## PF3D7_0730200 – AP complex subunit beta in Plasmodium falciparum

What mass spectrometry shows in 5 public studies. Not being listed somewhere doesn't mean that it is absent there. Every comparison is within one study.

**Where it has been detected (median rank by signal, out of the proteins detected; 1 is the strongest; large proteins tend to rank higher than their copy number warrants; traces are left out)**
- gametocytes	no. 1200 of 4300 (1 study)
- cultured cells	no. 1700 of 3800 (2 studies, 1600 to 1800)
- stage V gametocytes	no. 1500 of 2300 (1 study)
- asexual blood stage (Plasmodium falciparum with Homo sapiens)	no. 2800 of 5900 (1 study)

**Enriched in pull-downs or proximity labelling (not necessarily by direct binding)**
- streptavidin pull-downs from asynchronous blood-stage Plasmodium falciparum parasites with endogenously tagged AP4 mu subunit and N-terminally fused miniTurbo; rapalog vs no rapalog (N-terminal miniTurbo): 6.5x (n=2)